COPB1 Coatomer subunit beta, Gallus gallus [Q5ZIA5]

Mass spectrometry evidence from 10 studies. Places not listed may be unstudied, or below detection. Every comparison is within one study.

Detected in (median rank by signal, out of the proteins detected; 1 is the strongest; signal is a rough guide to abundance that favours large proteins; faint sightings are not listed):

- bursa of Fabricius (Gallus gallus with Reticuloendotheliosis virus); rank 180 of 5600 (1 study)
- DT40 cells; rank 180 of 5100 (2 studies, 100 to 250)
- DF-1 cells; rank 160 of 2800 (1 study)
- embryonic fibroblasts; rank 150 of 2300 (1 study)
- DF-1 cells (Gallus gallus with Infectious bursal disease virus); rank 180 of 2900 (1 study)
- skeletal muscle; rank 190 of 1000 (1 study)
- midbrain; rank 550 of 5800 (1 study)
- liver; rank 580 of 3300 (2 studies, 350 to 800)
- brain; rank 940 of 6300 (1 study)
- egg tooth; rank 640 of 1400 (1 study)
- upper beak epithelium; rank 720 of 1500 (1 study)

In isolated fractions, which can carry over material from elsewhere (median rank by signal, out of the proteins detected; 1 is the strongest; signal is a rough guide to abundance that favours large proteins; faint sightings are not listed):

- DT40 cells, chromatin; rank 1100 of 5700 (1 study)